# C-X-C motif chemokine 2 (Cxcl2) in Mus musculus

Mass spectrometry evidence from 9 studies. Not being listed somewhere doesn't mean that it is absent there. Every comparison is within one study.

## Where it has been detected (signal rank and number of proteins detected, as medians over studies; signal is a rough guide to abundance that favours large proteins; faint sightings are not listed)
• RAW264.7 cells (Mus musculus with Streptococcus suis) | rank 1200 of 2800 (1 study)

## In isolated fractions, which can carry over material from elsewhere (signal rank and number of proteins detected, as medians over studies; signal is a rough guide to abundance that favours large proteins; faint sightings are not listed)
• gonadal white adipocytes, culture medium | rank 120 of 6900 (1 study)
• bone marrow neutrophils, neutrophil extracellular traps (Mus musculus with SFTS virus) | rank 1200 of 4200 (1 study)

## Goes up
• LPS (24 h) vs untreated, in wild type cells [immortalized adult-derived mouse microglial (IMG) cells]: quantified only in WT LPS (n=3)
• LPS (24 h) vs untreated, in Kdm5b knockout cells [immortalized adult-derived mouse microglial (IMG) cells]: quantified only in KO LPS (n=3)
• LPS (100 ng/ml, 24 h) vs untrained [macrophages differentiated in culture from mouse Hoxb8 progenitors with M-CSF]: quantified only in LPS (n=4)
• poly(I:C) (10 µg/ml, 24 h) vs untrained [macrophages differentiated in culture from mouse Hoxb8 progenitors with M-CSF]: quantified only in poly(I:C) (n=4)
• CpG vs mock [MutuDC dendritic cell line from mouse]: quantified only in CpG (n=3)
• bafilomycin A1 vs mock [MutuDC dendritic cell line from mouse]: quantified only in BafA1 (n=3)
• DMXAA (4 h) vs DMSO [serum-free conditioned medium of mouse RAW264.7 macrophage cells]: 15× (n=3)
• IFN-γ and LPS (24 h) vs untreated [mouse RAW264.7 macrophage cell line]: quantified only in M1 IFN-γ+LPS (n=3, technical repeats)
• LPS (24 h) vs untreated [serum-free culture medium (secretome) of mouse RAW 264.7 macrophage cells]: 38× (n=3)

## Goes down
• medium from Atg7 knockout adipocytes vs medium from wild type adipocytes, both on high-fat diet [medium conditioned for 24 h by gonadal white adipose tissue adipocytes from high-fat-diet-fed mice]: 7.2× (n=4)